== Danio rerio tsr1 – Pre-rRNA-processing protein TSR1 homolog ==

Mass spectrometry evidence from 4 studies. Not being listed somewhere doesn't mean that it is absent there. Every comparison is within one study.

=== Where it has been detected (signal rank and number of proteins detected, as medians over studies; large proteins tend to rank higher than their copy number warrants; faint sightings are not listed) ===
- PAC2 cells — no. 1500 of 6400 (1 study)
- liver — no. 2300 of 5200 (1 study)
- embryo — no. 2700 of 3800 (1 study)
- larval trunk — no. 3400 of 5700 (1 study)

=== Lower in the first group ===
- day 14 (stationary phase) vs day 8 (exponential phase) — zebrafish PAC2 embryonic cell line cultured cells — 2x (n=4)
- day 28 (late stationary phase) vs day 4 (early exponential phase) — zebrafish PAC2 embryonic cell line cultured cells — 2.2x (n=3)
- day 18 (early stationary phase) vs day 7 (mid-exponential phase) — zebrafish PAC2 embryonic cell line cultured cells — 2.2x (n=3)